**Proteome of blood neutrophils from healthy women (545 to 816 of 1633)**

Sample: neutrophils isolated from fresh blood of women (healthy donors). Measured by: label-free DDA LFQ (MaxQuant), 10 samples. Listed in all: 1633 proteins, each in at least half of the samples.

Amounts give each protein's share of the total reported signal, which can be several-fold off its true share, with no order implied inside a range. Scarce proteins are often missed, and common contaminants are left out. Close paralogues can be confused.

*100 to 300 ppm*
ACAP1 [Q15027]; ADH5 [P11766]; ALDH3B1 [P43353]; AP2A1 [O95782]; APAF1 [O14727]; APEH [P13798]; ARHGAP4 [P98171]; ARL8A [Q96BM9]; ASAH1 [Q13510]; ATP6V1B2 [P21281]; BID [P55957]; CA4 [P22748]; CCT3 [P49368]; CCT5 [P48643]; CD59 [P13987]; CPNE2 [Q96FN4]; CRISPLD2 [Q9H0B8].
CUL3 [Q13618]; DARS1 [P14868]; DEF6 [Q9H4E7]; DEK [P35659]; DLD [P09622]; DOCK2 [Q92608]; DPP3 [Q9NY33]; ELOC [Q15369]; EML4 [Q9HC35]; FBP1 [P09467]; FDPS [P14324]; FES [P07332]; FLII [Q13045]; FNBP1 [Q96RU3]; FUBP1 [Q96AE4]; GCLM [P48507]; GIMAP4 [Q9NUV9].
GRK6 [P43250]; HBB [P68871]; HK1 [P19367]; HK2 [P52789]; HNRNPF [P52597]; HNRNPR [O43390]; HSD17B12 [Q53GQ0]; IL16 [Q14005]; ILF2 [Q12905]; ILF3 [Q12906]; ILK [Q13418]; IST1 [P53990]; JAK1 [P23458]; KCNAB2 [Q13303]; KIF5B [P33176]; LGALS1 [P09382]; LILRA3 [Q8N6C8].
LMNB2 [Q03252]; MAP2K1 [Q02750]; MAP2K3 [P46734]; NHERF1 [O14745]; NONO [Q15233]; NPEPPS [P55786]; NSF [P46459]; NT5C2 [P49902]; NUMA1 [Q14980]; OTUB1 [Q96FW1]; PA2G4 [Q9UQ80]; PAFAH1B1 [P43034]; PAICS [P22234]; PLCG2 [P16885]; PPP1CB [P62140]; PPP2R1A [P30153]; PPP3CA [Q08209].
PPP6C [O00743]; PRDX2 [P32119]; PSMB9 [P28065]; PTGES3 [Q15185]; PXN [P49023]; QPCT [Q16769]; RAP2B [P61225]; RPL3 [P39023]; RPL7A [P62424]; RPN2 [P04844]; RPS15A [P62244]; RPS19 [P39019]; RPS3 [P23396]; RPS3A [P61247]; RPS4X/RPS4Y1/RPS4Y2 [P62701]; RPS9 [P46781]; SACM1L [Q9NTJ5].
SAR1A [Q9NR31]; SERPINA3 [P01011]; SERPINC1 [P01008]; SLK [Q9H2G2]; SMC3 [Q9UQE7]; SNRPD1 [P62314]; SQOR [Q9Y6N5]; TBCB [Q99426]; TCIRG1 [Q13488]; TMED10 [P49755]; TMED9 [Q9BVK6]; TMEM63A [O94886]; UBE2D3/UBE2D2 [P61077]; UBE2V2 [Q15819]; VAV1 [P15498]; VDAC2 [P45880]; VKORC1 [Q9BQB6].
VNN2 [O95498]; VPS29 [Q9UBQ0]; VTN [P04004]; ZYX [Q15942].

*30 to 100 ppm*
ADGRE3 [Q9BY15]; ADGRG3 [Q86Y34]; AKR7A2 [O43488]; AP1M1 [Q9BXS5]; APOA4 [P06727]; APPL1 [Q9UKG1]; ARCN1 [P48444]; ARF4 [P18085]; ARF6 [P62330]; ARHGAP15 [Q53QZ3]; ATL3 [Q6DD88]; ATP5F1C [P36542]; ATP6AP1 [Q15904]; BLVRA [P53004]; BZW1 [Q7L1Q6]; CBL [P22681]; CCDC88B [A6NC98]; CCT7 [Q99832]; CHMP1B [Q7LBR1]; COPA [P53621].
COPB1 [P53618]; CSRP1 [P21291]; CTSD [P07339]; CXCR2 [P25025]; CYBC1 [Q9BQA9]; DCTN1 [Q14203]; DDX17 [Q92841]; DDX3X/DDX3Y [O00571]; DHX9 [Q08211]; DNAJC13 [O75165]; DNAJC8 [O75937]; DOK3 [Q7L591]; DPP7 [Q9UHL4]; DPYSL2 [Q16555]; DYNC1LI1 [Q9Y6G9]; EIF2S3/EIF2S3B [P41091]; ERLIN1 [O75477]; FAH [P16930]; FAM107B [Q9H098]; FARSB [Q9NSD9].
FKBP3 [Q00688]; FTL [P02792]; FUS [P35637]; FYB1 [O15117]; GABARAP/GABARAPL1 [O95166]; GARS1 [P41250]; GIT2 [Q14161]; GMPPB [Q9Y5P6]; GNA13 [Q14344]; GNAQ [P50148]; GNAS [Q5JWF2]; GNPDA1 [P46926]; HADHB [P55084]; HEBP2 [Q9Y5Z4]; HNRNPH3 [P31942]; HNRNPUL2 [Q1KMD3]; HPX [P02790]; IMPDH1 [P20839]; KRAS [P01116]; LIMS1 [P48059].
LMAN2 [Q12907]; LRG1 [P02750]; MAN2B1 [O00754]; MAPKAPK3 [Q16644]; MAT2B [Q9NZL9]; MME [P08473]; MOSPD2 [Q8NHP6]; MTHFD1 [P11586]; MTPN [P58546]; MYO18A [Q92614]; MYO1G [B0I1T2]; NAPA [P54920]; NCKAP1L [P55160]; NFKB1 [P19838]; NLRC4 [Q9NPP4]; OLA1 [Q9NTK5]; OPLAH [O14841]; OXSR1 [O95747]; PCBP2/PCBP3 [Q15366]; PDCD10 [Q9BUL8].
PDIA4 [P13667]; PECAM1 [P16284]; PFKFB2 [O60825]; PHB2 [Q99623]; PLEKHO2 [Q8TD55]; PLPBP [O94903]; PPM1B [O75688]; PPP1R12A [O14974]; PREX1 [Q8TCU6]; PRKAA1 [Q13131]; PRKAR2A [P13861]; PRKDC [P78527]; PRPF19 [Q9UMS4]; PRPS1 [P60891]; PSMB10 [P40306]; PSMB7 [Q99436]; PSMC2 [P35998]; PSMD10 [O75832]; PSMD3 [O43242]; PSMD9 [O00233].
PSTPIP1 [O43586]; PTPA [Q15257]; PYCARD [Q9ULZ3]; RAB24 [Q969Q5]; RAB31 [Q13636]; RAB32 [Q13637]; RAD23B [P54727]; RALY [Q9UKM9]; RASSF2 [P50749]; RBM8A [Q9Y5S9]; RCC2 [Q9P258]; RNASET2 [O00584]; ROCK1 [Q13464]; RPIA [P49247]; RPL12 [P30050]; RPL13 [P26373]; RPL17 [P18621]; RPL27A [P46776]; RPL35A [P18077]; RPL8 [P62917].
RPS11 [P62280]; RPS18 [P62269]; RPS20 [P60866]; RPS6KA1 [Q15418]; SARS1 [P49591]; SASH1 [O94885]; SASH3 [O75995]; SEC22B [O75396]; SELL [P14151]; SEPTIN5 [Q99719]; SEPTIN9 [Q9UHD8]; SKAP2 [O75563]; SLC25A24 [Q6NUK1]; SLC25A3 [Q00325]; SLC44A2 [Q8IWA5]; SMCHD1 [A6NHR9]; SND1 [Q7KZF4]; SNRPD2 [P62316]; SNRPD3 [P62318]; SRSF7 [Q16629].
ST13/ST13P5/ST13P4 [P50502]; STAT3 [P40763]; SULT1A1/SULT1A2/SULT1A4/… [P50225]; SYNGR2 [O43760]; TARDBP [Q13148]; TCP1 [P17987]; TIMP2 [P16035]; TKFC [Q3LXA3]; TMED7 [Q9Y3B3]; TMEM30A [Q9NV96]; TMX1 [Q9H3N1]; TOLLIP [Q9H0E2]; TOP1 [P11387]; TPM1 [P09493]; TSNAX [Q99598]; TXNDC17 [Q9BRA2]; TXNRD1 [Q16881]; U2AF2 [P26368]; UFC1 [Q9Y3C8]; USP14 [P54578].
USP5 [P45974]; VAMP8 [Q9BV40]; VAPB [O95292]; VDAC1 [P21796]; VPS26A [O75436]; XPO1 [O14980].